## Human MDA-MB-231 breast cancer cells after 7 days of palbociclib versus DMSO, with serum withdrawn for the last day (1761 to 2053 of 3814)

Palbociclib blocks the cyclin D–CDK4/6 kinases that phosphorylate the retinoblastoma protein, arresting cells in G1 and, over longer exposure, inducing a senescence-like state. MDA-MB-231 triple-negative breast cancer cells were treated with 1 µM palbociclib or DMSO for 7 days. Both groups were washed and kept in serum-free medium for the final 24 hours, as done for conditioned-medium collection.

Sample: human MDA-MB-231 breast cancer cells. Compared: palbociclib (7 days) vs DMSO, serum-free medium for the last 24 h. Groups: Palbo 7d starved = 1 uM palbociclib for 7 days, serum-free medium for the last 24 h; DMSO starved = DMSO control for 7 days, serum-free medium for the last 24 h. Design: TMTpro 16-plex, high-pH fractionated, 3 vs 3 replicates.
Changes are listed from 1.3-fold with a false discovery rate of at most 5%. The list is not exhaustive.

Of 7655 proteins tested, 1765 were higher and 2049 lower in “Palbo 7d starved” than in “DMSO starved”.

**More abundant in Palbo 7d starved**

| gene name | description | fold | same direction in |
| --- | --- | --- | --- |
| OPLAH | 5-oxoprolinase | 1.5-fold | 3/3 |
| CMTM7 | CKLF-like MARVEL transmembrane domain-containing protein 7 | 1.5-fold | 3/3 |
| FAHD2A | Oxaloacetate tautomerase FAHD2A, mitochondrial | 1.5-fold | 3/3 |
| CYBC1 | Cytochrome b-245 chaperone 1 | 1.5-fold | 3/3 |
| NANS | N-acetylneuraminate-9-phosphate synthase | 1.5-fold | 3/3 |
| CCND2 | G1/S-specific cyclin-D2 | 1.5-fold | 3/3 |
| PDIA3 | Protein disulfide-isomerase A3 | 1.5-fold | 3/3 |
| NISCH | Nischarin | 1.5-fold | 3/3 |
| PLXND1 | Plexin-D1 | 1.5-fold | 3/3 |
| SEZ6L2 | Seizure 6-like protein 2 | 1.5-fold | 3/3 |
| MICAL1 | [F-actin]-monooxygenase MICAL1 | 1.5-fold | 3/3 |
| QSOX1 | Sulfhydryl oxidase 1 | 1.5-fold | 3/3 |
| ARSB | Arylsulfatase B | 1.5-fold | 3/3 |
| VAMP3 | Vesicle-associated membrane protein 3 | 1.5-fold | 3/3 |
| NME3 | Nucleoside diphosphate kinase 3 | 1.5-fold | 3/3 |
| FXN | Frataxin, mitochondrial | 1.5-fold | 3/3 |
| OSBPL2 | Oxysterol-binding protein-related protein 2 | 1.5-fold | 3/3 |
| VSNL1 | Visinin-like protein 1 | 1.5-fold | 3/3 |
| HSDL2 | Hydroxysteroid dehydrogenase-like protein 2 | 1.5-fold | 3/3 |
| HM13 | Signal peptide peptidase | 1.5-fold | 3/3 |
| PRMT2 | Protein arginine N-methyltransferase 2 | 1.5-fold | 3/3 |
| IDI1 | Isopentenyl-diphosphate Delta-isomerase 1 | 1.5-fold | 3/3 |
| OGDH | 2-oxoglutarate dehydrogenase complex component E1 | 1.5-fold | 3/3 |
| ABCG2 | Broad substrate specificity ATP-binding cassette transporter ABCG2 | 1.5-fold | 3/3 |
| STX7 | Syntaxin-7 | 1.5-fold | 3/3 |
| MPRIP | Myosin phosphatase Rho-interacting protein | 1.5-fold | 3/3 |
| CDC37 | Hsp90 co-chaperone Cdc37 | 1.5-fold | 3/3 |
| EVA1A | Protein eva-1 homolog A | 1.5-fold | 3/3 |
| SOS2 | Son of sevenless homolog 2 | 1.5-fold | 3/3 |
| DPYSL2 | Dihydropyrimidinase-related protein 2 | 1.5-fold | 3/3 |
| ZFYVE21 | Zinc finger FYVE domain-containing protein 21 | 1.5-fold | 3/3 |
| VPS26B | Vacuolar protein sorting-associated protein 26B | 1.5-fold | 3/3 |
| SLC39A7 | Zinc transporter SLC39A7 | 1.5-fold | 3/3 |
| ADAM17 | Disintegrin and metalloproteinase domain-containing protein 17 | 1.5-fold | 3/3 |
| CTSL | Procathepsin L | 1.5-fold | 3/3 |
| DHRS7B | Dehydrogenase/reductase SDR family member 7B | 1.5-fold | 3/3 |
| RAPGEF2 | Rap guanine nucleotide exchange factor 2 | 1.5-fold | 3/3 |
| PGM1 | Phosphoglucomutase-1 | 1.5-fold | 3/3 |
| CPD | Carboxypeptidase D | 1.5-fold | 3/3 |
| NECAP2 | Adaptin ear-binding coat-associated protein 2 | 1.5-fold | 3/3 |
| P3H1 | Prolyl 3-hydroxylase 1 | 1.5-fold | 3/3 |
| HEXA | Beta-hexosaminidase subunit alpha | 1.5-fold | 3/3 |
| TMCO3 | Transmembrane and coiled-coil domain-containing protein 3 | 1.5-fold | 3/3 |
| ECM1 | Extracellular matrix protein 1 | 1.5-fold | 3/3 |
| TAOK2 | Serine/threonine-protein kinase TAO2 | 1.5-fold | 3/3 |
| DYNC1I1 | Cytoplasmic dynein 1 intermediate chain 1 | 1.5-fold | 3/3 |
| IFT27 | Intraflagellar transport protein 27 homolog | 1.5-fold | 3/3 |
| NDUFS1 | NADH-ubiquinone oxidoreductase 75 kDa subunit, mitochondrial | 1.5-fold | 3/3 |
| SPRY2 | Protein sprouty homolog 2 | 1.5-fold | 3/3 |
| LMBRD2 | G-protein coupled receptor-associated protein LMBRD2 | 1.5-fold | 3/3 |
| CLCN7 | H(+)/Cl(-) exchange transporter 7 | 1.5-fold | 3/3 |
| AKR1A1 | Aldo-keto reductase family 1 member A1 | 1.5-fold | 3/3 |
| FCHSD1 | F-BAR and double SH3 domains protein 1 | 1.5-fold | 3/3 |
| FUCA1 | Tissue alpha-L-fucosidase | 1.5-fold | 3/3 |
| PMM2 | Phosphomannomutase 2 | 1.5-fold | 3/3 |
| RCN3 | Reticulocalbin-3 | 1.5-fold | 3/3 |
| NDUFS5 | NADH dehydrogenase [ubiquinone] iron-sulfur protein 5 | 1.5-fold | 3/3 |
| TOM1L2 | TOM1-like protein 2 | 1.5-fold | 3/3 |
| DPP9 | Dipeptidyl peptidase 9 | 1.5-fold | 3/3 |
| ALDH6A1 | Methylmalonate-semialdehyde/malonate-semialdehyde dehydrogenase [acylating], mitochondrial | 1.5-fold | 3/3 |
| RAB5B | Ras-related protein Rab-5B | 1.5-fold | 3/3 |
| F8A1 | 40-kDa huntingtin-associated protein | 1.5-fold | 3/3 |
| B3GAT3 | Galactosylgalactosylxylosylprotein 3-beta-glucuronosyltransferase 3 | 1.5-fold | 3/3 |
| ERBB2 | Receptor tyrosine-protein kinase erbB-2 | 1.5-fold | 3/3 |
| AGTRAP | Type-1 angiotensin II receptor-associated protein | 1.5-fold | 3/3 |
| SH3PXD2B | SH3 and PX domain-containing protein 2B | 1.5-fold | 3/3 |
| NLRX1 | NLR family member X1 | 1.5-fold | 3/3 |
| CD40 | Tumor necrosis factor receptor superfamily member 5 | 1.5-fold | 3/3 |
| AP3B1 | AP-3 complex subunit beta-1 | 1.5-fold | 3/3 |
| CAP1 | Adenylyl cyclase-associated protein 1 | 1.5-fold | 3/3 |
| NDUFS8 | NADH dehydrogenase [ubiquinone] iron-sulfur protein 8, mitochondrial | 1.5-fold | 3/3 |
| HLA-E | HLA class I histocompatibility antigen, alpha chain E | 1.5-fold | 3/3 |
| RTCA | RNA 3'-terminal phosphate cyclase | 1.5-fold | 3/3 |
| EPDR1 | Mammalian ependymin-related protein 1 | 1.5-fold | 3/3 |
| CBR1 | Carbonyl reductase [NADPH] 1 | 1.5-fold | 3/3 |
| BET1L | BET1-like protein | 1.5-fold | 3/3 |
| DLGAP4 | Disks large-associated protein 4 | 1.5-fold | 3/3 |
| SSH3 | Protein phosphatase Slingshot homolog 3 | 1.5-fold | 3/3 |
| TXNRD1 | Thioredoxin reductase 1, cytoplasmic | 1.5-fold | 3/3 |
| DENND3 | DENN domain-containing protein 3 | 1.5-fold | 3/3 |
| OAS1 | 2'-5'-oligoadenylate synthase 1 | 1.5-fold | 3/3 |
| NDUFV3 | NADH dehydrogenase [ubiquinone] flavoprotein 3, mitochondrial | 1.5-fold | 3/3 |
| SLC39A11 | Zinc transporter ZIP11 | 1.5-fold | 3/3 |
| ARMCX1 | Armadillo repeat-containing X-linked protein 1 | 1.5-fold | 3/3 |
| NNT | NAD(P) transhydrogenase, mitochondrial | 1.5-fold | 3/3 |
| NADSYN1 | Glutamine-dependent NAD(+) synthetase | 1.5-fold | 3/3 |
| RAB4A | Ras-related protein Rab-4A | 1.5-fold | 3/3 |
| L3HYPDH | Trans-3-hydroxy-L-proline dehydratase | 1.5-fold | 3/3 |
| PNPO | Pyridoxine-5'-phosphate oxidase | 1.5-fold | 3/3 |
| SHC1 | SHC-transforming protein 1 | 1.5-fold | 3/3 |
| ACOT7 | Cytosolic acyl coenzyme A thioester hydrolase | 1.5-fold | 3/3 |
| DNAH10 | Dynein axonemal heavy chain 10 | 1.5-fold | 3/3 |
| SH3BP2 | SH3 domain-binding protein 2 | 1.5-fold | 3/3 |
| AGAP3 | Arf-GAP with GTPase, ANK repeat and PH domain-containing protein 3 | 1.5-fold | 3/3 |
| PDXK | Pyridoxal kinase | 1.5-fold | 3/3 |
| MAVS | Mitochondrial antiviral-signaling protein | 1.5-fold | 3/3 |
| PSME1 | Proteasome activator complex subunit 1 | 1.5-fold | 3/3 |
| MYH14 | Myosin-14 | 1.5-fold | 3/3 |
| TMED4 | Transmembrane emp24 domain-containing protein 4 | 1.5-fold | 3/3 |
| PACS2 | Phosphofurin acidic cluster sorting protein 2 | 1.5-fold | 3/3 |
| MRPS14 | Small ribosomal subunit protein uS14m | 1.5-fold | 3/3 |
| DCAKD | Dephospho-CoA kinase domain-containing protein | 1.5-fold | 3/3 |
| CRELD2 | Protein disulfide isomerase CRELD2 | 1.5-fold | 3/3 |
| TLN1 | Talin-1 | 1.5-fold | 3/3 |
| LDLRAP1 | Low density lipoprotein receptor adapter protein 1 | 1.5-fold | 3/3 |
| SLC12A9 | Solute carrier family 12 member 9 | 1.5-fold | 3/3 |
| ANXA3 | Annexin A3 | 1.5-fold | 3/3 |
| PRDX2 | Peroxiredoxin-2 | 1.5-fold | 3/3 |
| EHD1 | EH domain-containing protein 1 | 1.5-fold | 3/3 |
| NDUFA9 | NADH dehydrogenase [ubiquinone] 1 alpha subcomplex subunit 9, mitochondrial | 1.5-fold | 3/3 |
| LACC1 | Purine nucleoside phosphorylase LACC1 | 1.5-fold | 3/3 |
| PYCR1 | Pyrroline-5-carboxylate reductase 1, mitochondrial | 1.5-fold | 3/3 |
| TMEM63B | Mechanosensitive cation channel TMEM63B | 1.5-fold | 3/3 |
| NDUFA7 | NADH dehydrogenase [ubiquinone] 1 alpha subcomplex subunit 7 | 1.5-fold | 3/3 |
| RNF149 | E3 ubiquitin-protein ligase RNF149 | 1.5-fold | 3/3 |
| PSTPIP2 | Proline-serine-threonine phosphatase-interacting protein 2 | 1.5-fold | 3/3 |
| IGF2R | Cation-independent mannose-6-phosphate receptor | 1.5-fold | 3/3 |
| EXOC4 | Exocyst complex component 4 | 1.5-fold | 3/3 |
| TGFBR2 | TGF-beta receptor type-2 | 1.5-fold | 3/3 |
| ADAM15 | Disintegrin and metalloproteinase domain-containing protein 15 | 1.5-fold | 3/3 |
| ERLEC1 | Endoplasmic reticulum lectin 1 | 1.5-fold | 3/3 |
| REXO2 | Oligoribonuclease, mitochondrial | 1.5-fold | 3/3 |
| TRAPPC10 | Trafficking protein particle complex subunit 10 | 1.5-fold | 3/3 |
| NAXD | ATP-dependent (S)-NAD(P)H-hydrate dehydratase | 1.5-fold | 3/3 |
| STK38 | Serine/threonine-protein kinase 38 | 1.5-fold | 3/3 |
| PIK3R2 | Phosphatidylinositol 3-kinase regulatory subunit beta | 1.5-fold | 3/3 |
| CAMLG | Guided entry of tail-anchored proteins factor CAMLG | 1.5-fold | 3/3 |
| F11R | Junctional adhesion molecule A | 1.5-fold | 3/3 |
| FHIP2B | FHF complex subunit HOOK-interacting protein 2B | 1.5-fold | 3/3 |
| CSTB | Cystatin-B | 1.5-fold | 3/3 |
| CAPZA1 | F-actin-capping protein subunit alpha-1 | 1.5-fold | 3/3 |
| PIP4K2C | Phosphatidylinositol 5-phosphate 4-kinase type-2 gamma | 1.5-fold | 3/3 |
| MTRES1 | Mitochondrial transcription rescue factor 1 | 1.5-fold | 3/3 |
| LAMA5 | Laminin subunit alpha-5 | 1.5-fold | 3/3 |
| MAGED2 | Melanoma-associated antigen D2 | 1.5-fold | 3/3 |
| WWC1 | Protein KIBRA | 1.5-fold | 3/3 |
| C4orf33 | UPF0462 protein C4orf33 | 1.5-fold | 3/3 |
| NEK9 | Serine/threonine-protein kinase Nek9 | 1.5-fold | 3/3 |
| DLD | Dihydrolipoyl dehydrogenase, mitochondrial | 1.5-fold | 3/3 |
| TFPI | Tissue factor pathway inhibitor | 1.5-fold | 3/3 |
| MRPS11 | Small ribosomal subunit protein uS11m | 1.5-fold | 3/3 |
| FSCN1 | Fascin | 1.5-fold | 3/3 |
| NDUFS4 | NADH dehydrogenase [ubiquinone] iron-sulfur protein 4, mitochondrial | 1.5-fold | 3/3 |
| SLC12A7 | Solute carrier family 12 member 7 | 1.5-fold | 3/3 |
| TMEM127 | Transmembrane protein 127 | 1.5-fold | 3/3 |
| ISCU | Iron-sulfur cluster assembly enzyme ISCU | 1.5-fold | 3/3 |

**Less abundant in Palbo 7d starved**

| gene | name | fold | same direction in |
| --- | --- | --- | --- |
| ARID2 | AT-rich interactive domain-containing protein 2 | 1.7-fold | 3/3 |
| TOP2B | DNA topoisomerase 2-beta | 1.7-fold | 3/3 |
| SRCAP | Helicase SRCAP | 1.7-fold | 3/3 |
| CWF19L2 | CWF19-like protein 2 | 1.7-fold | 3/3 |
| MED28 | Mediator of RNA polymerase II transcription subunit 28 | 1.7-fold | 3/3 |
| MAT1A | S-adenosylmethionine synthase isoform type-1 | 1.7-fold | 3/3 |
| EVI2B | Protein EVI2B | 1.7-fold | 3/3 |
| RRP1B | Ribosomal RNA processing protein 1 homolog B | 1.7-fold | 3/3 |
| UTP6 | U3 small nucleolar RNA-associated protein 6 homolog | 1.7-fold | 3/3 |
| SF3B2 | Splicing factor 3B subunit 2 | 1.7-fold | 3/3 |
| POMP | Proteasome maturation protein | 1.7-fold | 3/3 |
| SAFB | Scaffold attachment factor B1 | 1.7-fold | 3/3 |
| PSPC1 | Paraspeckle component 1 | 1.7-fold | 3/3 |
| ZNF629 | Zinc finger protein 629 | 1.7-fold | 3/3 |
| BTF3 | Transcription factor BTF3 | 1.7-fold | 3/3 |
| NPAT | Protein NPAT | 1.7-fold | 3/3 |
| MIS12 | Protein MIS12 homolog | 1.7-fold | 3/3 |
| RPL7L1 | Ribosomal protein uL30-like | 1.7-fold | 3/3 |
| SPTY2D1 | Protein SPT2 homolog | 1.7-fold | 3/3 |
| WBP11 | WW domain-binding protein 11 | 1.7-fold | 3/3 |
| TNFAIP8 | Tumor necrosis factor alpha-induced protein 8 | 1.7-fold | 3/3 |
| HEATR1 | HEAT repeat-containing protein 1 | 1.7-fold | 3/3 |
| SETMAR | Histone-lysine N-methyltransferase SETMAR | 1.7-fold | 3/3 |
| PCGF5 | Polycomb group RING finger protein 5 | 1.7-fold | 3/3 |
| SRFBP1 | Serum response factor-binding protein 1 | 1.7-fold | 3/3 |
| SURF2 | Surfeit locus protein 2 | 1.7-fold | 3/3 |
| CTR9 | RNA polymerase-associated protein CTR9 homolog | 1.7-fold | 3/3 |
| POLR2D | DNA-directed RNA polymerase II subunit RPB4 | 1.7-fold | 3/3 |
| MEA1 | Male-enhanced antigen 1 | 1.7-fold | 3/3 |
| CTBP2 | C-terminal-binding protein 2 | 1.7-fold | 3/3 |
| ETV6 | Transcription factor ETV6 | 1.7-fold | 3/3 |
| HSPBP1 | Hsp70-binding protein 1 | 1.7-fold | 3/3 |
| SRSF3 | Serine/arginine-rich splicing factor 3 | 1.7-fold | 3/3 |
| LLPH | Protein LLP homolog | 1.7-fold | 3/3 |
| NCL | Nucleolin | 1.7-fold | 3/3 |
| POLR3F | DNA-directed RNA polymerase III subunit RPC6 | 1.7-fold | 3/3 |
| SRBD1 | S1 RNA-binding domain-containing protein 1 | 1.7-fold | 3/3 |
| ZNF546 | Zinc finger protein 546 | 1.7-fold | 3/3 |
| HNRNPU | Heterogeneous nuclear ribonucleoprotein U | 1.7-fold | 3/3 |
| PPP4R3A | Serine/threonine-protein phosphatase 4 regulatory subunit 3A | 1.7-fold | 3/3 |
| EIF5 | Eukaryotic translation initiation factor 5 | 1.7-fold | 3/3 |
| NXF1 | Nuclear RNA export factor 1 | 1.7-fold | 3/3 |
| ADNP2 | Activity-dependent neuroprotector homeobox protein 2 | 1.7-fold | 3/3 |
| NT5DC1 | 5'-nucleotidase domain-containing protein 1 | 1.7-fold | 3/3 |
| RSRC2 | Arginine/serine-rich coiled-coil protein 2 | 1.7-fold | 3/3 |
| ORC3 | Origin recognition complex subunit 3 | 1.7-fold | 3/3 |
| TRMT112 | Multifunctional methyltransferase subunit TRM112-like protein | 1.7-fold | 3/3 |
| BRD2 | Bromodomain-containing protein 2 | 1.7-fold | 3/3 |
| ACBD7 | Acyl-CoA-binding domain-containing protein 7 | 1.7-fold | 3/3 |
| METAP2 | Methionine aminopeptidase 2 | 1.7-fold | 3/3 |
| FTSJ3 | pre-rRNA 2'-O-ribose RNA methyltransferase FTSJ3 | 1.7-fold | 3/3 |
| CHFR | E3 ubiquitin-protein ligase CHFR | 1.7-fold | 3/3 |
| SRRT | Serrate RNA effector molecule homolog | 1.7-fold | 3/3 |
| CCDC59 | Thyroid transcription factor 1-associated protein 26 | 1.7-fold | 3/3 |
| ACTR5 | Actin-related protein 5 | 1.7-fold | 3/3 |
| PAXIP1 | PAX-interacting protein 1 | 1.7-fold | 3/3 |
| CCAR2 | Cell cycle and apoptosis regulator protein 2 | 1.7-fold | 3/3 |
| SF3B3 | Splicing factor 3B subunit 3 | 1.7-fold | 3/3 |
| CHD3 | Chromodomain-helicase-DNA-binding protein 3 | 1.7-fold | 3/3 |
| PATJ | InaD-like protein | 1.7-fold | 3/3 |
| HNRNPA2B1 | Heterogeneous nuclear ribonucleoproteins A2/B1 | 1.7-fold | 3/3 |
| ELOA | Elongin-A | 1.7-fold | 3/3 |
| HNRNPR | Heterogeneous nuclear ribonucleoprotein R | 1.7-fold | 3/3 |
| FOXK1 | Forkhead box protein K1 | 1.7-fold | 3/3 |
| LSM14A | Protein LSM14 homolog A | 1.7-fold | 3/3 |
| PRCC | Proline-rich protein PRCC | 1.7-fold | 3/3 |
| TRIM28 | Transcription intermediary factor 1-beta | 1.7-fold | 3/3 |
| GEMIN5 | Gem-associated protein 5 | 1.7-fold | 3/3 |
| MCM7 | DNA replication licensing factor MCM7 | 1.7-fold | 3/3 |
| RRP8 | Ribosomal RNA-processing protein 8 | 1.7-fold | 3/3 |
| SRSF1 | Serine/arginine-rich splicing factor 1 | 1.7-fold | 3/3 |
| HTATSF1 | 17S U2 SnRNP complex component HTATSF1 | 1.7-fold | 3/3 |
| NELFA | Negative elongation factor A | 1.7-fold | 3/3 |
| CEP55 | Centrosomal protein of 55 kDa | 1.7-fold | 3/3 |
| ZMYM1 | Zinc finger MYM-type protein 1 | 1.7-fold | 3/3 |
| SF3B4 | Splicing factor 3B subunit 4 | 1.7-fold | 3/3 |
| WDR74 | WD repeat-containing protein 74 | 1.7-fold | 3/3 |
| GTF3C4 | General transcription factor 3C polypeptide 4 | 1.7-fold | 3/3 |
| MORC2 | ATPase MORC2 | 1.7-fold | 3/3 |
| ZC3H18 | Zinc finger CCCH domain-containing protein 18 | 1.7-fold | 3/3 |
| LIMD2 | LIM domain-containing protein 2 | 1.7-fold | 3/3 |
| THOC2 | THO complex subunit 2 | 1.7-fold | 3/3 |
| TET2 | Methylcytosine dioxygenase TET2 | 1.7-fold | 3/3 |
| POC1A | POC1 centriolar protein homolog A | 1.7-fold | 3/3 |
| RNPC3 | RNA-binding region-containing protein 3 | 1.7-fold | 3/3 |
| ZFR | Zinc finger RNA-binding protein | 1.7-fold | 3/3 |
| SLC37A4 | Glucose-6-phosphate exchanger SLC37A4 | 1.7-fold | 3/3 |
| METTL5 | rRNA N(6)-adenosine-methyltransferase METTL5 | 1.7-fold | 3/3 |
| KHK | Ketohexokinase | 1.7-fold | 3/3 |
| NUP37 | Nucleoporin Nup37 | 1.7-fold | 3/3 |
| UTP4 | U3 small nucleolar RNA-associated protein 4 homolog | 1.7-fold | 3/3 |
| SNX5 | Sorting nexin-5 | 1.7-fold | 3/3 |
| TRMT6 | tRNA (adenine(58)-N(1))-methyltransferase non-catalytic subunit TRM6 | 1.7-fold | 3/3 |
| GPAT3 | Glycerol-3-phosphate acyltransferase 3 | 1.7-fold | 3/3 |
| NSD3 | Histone-lysine N-methyltransferase NSD3 | 1.7-fold | 3/3 |
| C1orf174 | UPF0688 protein C1orf174 | 1.7-fold | 3/3 |
| CDC27 | Cell division cycle protein 27 homolog | 1.7-fold | 3/3 |
| POLR3C | DNA-directed RNA polymerase III subunit RPC3 | 1.7-fold | 3/3 |
| SON | Protein SON | 1.7-fold | 3/3 |
| RAVER1 | Ribonucleoprotein PTB-binding 1 | 1.7-fold | 3/3 |
| CTC1 | CST complex subunit CTC1 | 1.7-fold | 3/3 |
| MEN1 | Menin | 1.7-fold | 3/3 |
| SF3B5 | Splicing factor 3B subunit 5 | 1.7-fold | 3/3 |
| BCL7C | B-cell CLL/lymphoma 7 protein family member C | 1.7-fold | 3/3 |
| POLR2G | DNA-directed RNA polymerase II subunit RPB7 | 1.7-fold | 3/3 |
| DNAJC2 | DnaJ homolog subfamily C member 2 | 1.7-fold | 3/3 |
| ZMYM3 | Zinc finger MYM-type protein 3 | 1.7-fold | 3/3 |
| LYRM7 | Complex III assembly factor LYRM7 | 1.7-fold | 3/3 |
| WRAP53 | Telomerase Cajal body protein 1 | 1.6-fold | 3/3 |
| AAR2 | Protein AAR2 homolog | 1.6-fold | 3/3 |
| RPF1 | Ribosome production factor 1 | 1.6-fold | 3/3 |
| HAUS1 | HAUS augmin-like complex subunit 1 | 1.6-fold | 3/3 |
| NOP2 | 28S rRNA (cytosine(4447)-C(5))-methyltransferase | 1.6-fold | 3/3 |
| GCFC2 | Intron Large complex component GCFC2 | 1.6-fold | 3/3 |
| TBL1XR1 | F-box-like/WD repeat-containing protein TBL1XR1 | 1.6-fold | 3/3 |
| ZNF217 | Zinc finger protein 217 | 1.6-fold | 3/3 |
| ATF7 | Cyclic AMP-dependent transcription factor ATF-7 | 1.6-fold | 3/3 |
| MAML1 | Mastermind-like protein 1 | 1.6-fold | 3/3 |
| SMAD4 | Mothers against decapentaplegic homolog 4 | 1.6-fold | 3/3 |
| SMARCD1 | SWI/SNF-related matrix-associated actin-dependent regulator of chromatin subfamily D member 1 | 1.6-fold | 3/3 |
| HSPA4L | Heat shock 70 kDa protein 4L | 1.6-fold | 3/3 |
| SLF2 | SMC5-SMC6 complex localization factor protein 2 | 1.6-fold | 3/3 |
| DHX8 | ATP-dependent RNA helicase DHX8 | 1.6-fold | 3/3 |
| CAPRIN1 | Caprin-1 | 1.6-fold | 3/3 |
| ORC2 | Origin recognition complex subunit 2 | 1.6-fold | 3/3 |
| TEAD1 | Transcriptional enhancer factor TEF-1 | 1.6-fold | 3/3 |
| ACIN1 | Apoptotic chromatin condensation inducer in the nucleus | 1.6-fold | 3/3 |
| ZCCHC3 | Zinc finger CCHC domain-containing protein 3 | 1.6-fold | 3/3 |
| C18orf21 | UPF0711 protein C18orf21 | 1.6-fold | 3/3 |
| CCDC106 | Coiled-coil domain-containing protein 106 | 1.6-fold | 3/3 |
| INO80 | Chromatin-remodeling ATPase INO80 | 1.6-fold | 3/3 |
| NCBP1 | Nuclear cap-binding protein subunit 1 | 1.6-fold | 3/3 |
| GTF2B | Transcription initiation factor IIB | 1.6-fold | 3/3 |
| CCNL2 | Cyclin-L2 | 1.6-fold | 3/3 |
| MMS22L | Protein MMS22-like | 1.6-fold | 3/3 |
| RAD1 | Cell cycle checkpoint protein RAD1 | 1.6-fold | 3/3 |
| UBXN7 | UBX domain-containing protein 7 | 1.6-fold | 3/3 |
| SDE2 | Splicing regulator SDE2 | 1.6-fold | 3/3 |
| SF3B1 | Splicing factor 3B subunit 1 | 1.6-fold | 3/3 |
| LUC7L3 | Luc7-like protein 3 | 1.6-fold | 3/3 |
| POLR2K | DNA-directed RNA polymerases I, II, and III subunit RPABC4 | 1.6-fold | 3/3 |
| MIER1 | Mesoderm induction early response protein 1 | 1.6-fold | 3/3 |
| RNASEH1 | Ribonuclease H1 | 1.6-fold | 3/3 |
| PRR11 | Proline-rich protein 11 | 1.6-fold | 3/3 |
| DHX33 | ATP-dependent RNA helicase DHX33 | 1.6-fold | 3/3 |
| DDX20 | Probable ATP-dependent RNA helicase DDX20 | 1.6-fold | 3/3 |
| NOA1 | Nitric oxide-associated protein 1 | 1.6-fold | 3/3 |